## pde6a Phosphodiesterase, Danio rerio

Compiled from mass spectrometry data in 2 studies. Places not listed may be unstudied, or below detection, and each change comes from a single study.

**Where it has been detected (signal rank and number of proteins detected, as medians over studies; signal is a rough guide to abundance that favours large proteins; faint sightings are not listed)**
- eye | rank 290 of 1700 (2 studies, 180 to 390)

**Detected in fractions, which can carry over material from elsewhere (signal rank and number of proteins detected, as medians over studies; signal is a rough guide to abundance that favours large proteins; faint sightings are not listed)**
- retina photoreceptors, outer segments | rank 6 of 1000 (1 study)

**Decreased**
- bbs1 knockout vs wild type, in whole eyes of adult zebrafish: 1.9-fold (n=4)